## Succinate--CoA ligase [GDP-forming] subunit beta, mitochondrial (SUCLG2), Sus scrofa

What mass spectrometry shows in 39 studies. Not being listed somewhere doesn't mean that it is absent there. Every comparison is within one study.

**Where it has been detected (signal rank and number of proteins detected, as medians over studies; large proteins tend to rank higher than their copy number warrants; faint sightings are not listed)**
• right ventricle; #65 of 5000 (1 study)
• bladder urothelium; #25 of 490 (1 study)
• left atrium; #84 of 5200 (1 study)
• left ventricle; #82 of 5000 (1 study)
• right atrium; #110 of 5200 (1 study)
• anterior pituitary cells; #150 of 6400 (1 study)
• kidney; #110 of 3300 (1 study)
• granulosa cells; #160 of 3700 (2 studies, 130 to 200)
• heart; #120 of 1400 (1 study)
• heart; #160 of 2400 (1 study)
• ileum; #200 of 3300 (1 study)
• jejunum; #210 of 3500 (1 study)
• liver; #240 of 3700 (2 studies, 210 to 270)
• stomach fundus; #200 of 2400 (1 study)
• endometrium; #300 of 5100 (1 study)
• heart left ventricle; #210 of 2400 (2 studies)
• peripheral blood mononuclear cells; #250 of 2800 (1 study)
• duodenum; #280 of 3500 (1 study)
• jejunum; #180 of 1300 (1 study)
• pancreas; #450 of 6500 (2 studies, 450 to 460)
• pancreatic ductal organoids; #520 of 8300 (1 study)
• stomach pylorus; #360 of 3000 (1 study)
• pituitary gland; #530 of 6400 (1 study)
• vocal fold; #270 of 1600 (1 study)
• jejunum (Sus scrofa domesticus with Porcine epidemic diarrhea virus); #260 of 1300 (1 study)
• distal colon; #420 of 3200 (1 study)
• lung; #540 of 4600 (1 study)
• IPEC-J2 cells; #360 of 2000 (1 study)
• airway leukocytes; #400 of 2400 (1 study)
• glomerulus; #300 of 1400 (1 study)
• skeletal muscle; #470 of 3000 (1 study)
• lung upper lobe; #470 of 2900 (1 study)
• lung; #570 of 4200 (2 studies, 410 to 720)
• proximal colon; #520 of 3500 (1 study)
• lung lower lobe; #510 of 3200 (1 study)
• artery; #420 of 2100 (1 study)
• IPEC-J2 cells (Sus scrofa with Salmonella enterica); #420 of 2100 (1 study)
• longissimus dorsi muscle; #700 of 5100 (1 study)
• cecum; #590 of 3500 (1 study)
• sperm; #410 of 1700 (1 study)
• small intestine submucosa; #550 of 1300 (1 study)
• sperm; #620 of 1500 (2 studies, 530 to 700)
• breast; #860 of 2200 (1 study)
• oocytes; #860 of 1700 (1 study)
• caudate nucleus; #1600 of 5100 (1 study)
• cerebral cortex; #1700 of 4600 (1 study)
• fermented sausage (Sus scrofa with Lactococcus lactis); #1300 of 1900 (1 study)

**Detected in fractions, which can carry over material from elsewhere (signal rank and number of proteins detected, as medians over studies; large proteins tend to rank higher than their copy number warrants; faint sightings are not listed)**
• liver, microsomes; #140 of 1600 (1 study)
• kidney, cytosol; #170 of 1600 (1 study)
• liver, microsomes; #240 of 1800 (1 study)
• liver, cytosol; #240 of 1300 (1 study)
• artery, decellularized extracellular matrix; #360 of 2400 (1 study)

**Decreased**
• 360 days vs 60 days of age, in backfat of Ningxiang barrow pigs: 1.4-fold (n=3)
• PEDV infection vs uninfected control, in jejunum of 7-day-old piglets: 1.6-fold (n=7)
• 6 months vs 0 months old, large-body Lijiang pigs, in longissimus dorsi muscle of large-body Lijiang pigs: 1.7-fold (n=3)
• 6 months vs 0 months old, small-body Lijiang pigs, in longissimus dorsi muscle of small-body Lijiang pigs: 3.1-fold (n=3)
• Duchenne muscular dystrophy model (DMD exon 52 deletion) vs wild type, in skeletal muscle (tibialis cranialis) of 3.5-month-old pigs: 1.8-fold (n=3)